== Tight junction protein 2 (TJP2), Macaca fascicularis [A0A2K5TTL3] ==

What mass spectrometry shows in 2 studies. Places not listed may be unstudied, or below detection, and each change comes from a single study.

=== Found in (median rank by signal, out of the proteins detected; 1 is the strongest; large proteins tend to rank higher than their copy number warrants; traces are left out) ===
* spinal cord — no. 650 of 5200 (1 study)
* cerebral cortex — no. 1500 of 5300 (1 study)

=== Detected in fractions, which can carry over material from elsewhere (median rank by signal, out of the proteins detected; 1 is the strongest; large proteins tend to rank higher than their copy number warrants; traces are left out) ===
* cerebral cortex, synaptosomes — no. 1700 of 7900 (1 study)